# GH09380p1 (Dmel\CG42376) in Drosophila melanogaster [B7Z107]

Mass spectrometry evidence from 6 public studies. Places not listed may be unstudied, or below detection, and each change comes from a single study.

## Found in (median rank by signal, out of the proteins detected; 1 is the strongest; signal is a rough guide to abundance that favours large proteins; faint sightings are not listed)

* prepupa; no. 2000 of 6900 (1 study)
* larva; no. 1800 of 5100 (2 studies, 1700 to 1900)
* head; no. 2100 of 5100 (2 studies)

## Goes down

* P. entomophila infection (16 h) vs uninfected [dissected guts of adult male Drosophila melanogaster]: 1.9x (n=5)
* P. entomophila infection (16 h) vs uninfected [dissected guts of adult female Drosophila melanogaster]: 3x (n=5)

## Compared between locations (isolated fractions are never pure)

* jump muscle vs flight muscle [Drosophila melanogaster]: 3.3x lower (n=2)